## protein disulfide-isomerase (VITISV_038267), Vitis vinifera

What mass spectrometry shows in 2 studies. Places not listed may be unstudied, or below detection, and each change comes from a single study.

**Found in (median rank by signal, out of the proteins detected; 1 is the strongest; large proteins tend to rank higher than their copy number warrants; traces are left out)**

leaf petiole — rank 44 of 3900 (1 study)
leaf petiole (Vitis vinifera with Grapevine red blotch virus) — rank 45 of 4000 (1 study)
berry skin (Vitis vinifera with Vitis labrusca) — rank 50 of 820 (1 study)
berry skin — rank 58 of 1000 (1 study)
berry skin (Vitis vinifera with Vitis berlandieri with Vitis riparia) — rank 72 of 1000 (1 study)
leaf (Vitis vinifera with Grapevine red blotch virus) — rank 230 of 3000 (1 study)
leaf — rank 240 of 2900 (1 study)
young leaf — rank 290 of 2400 (1 study)
young leaf (Vitis vinifera with Grapevine red blotch virus) — rank 300 of 2400 (1 study)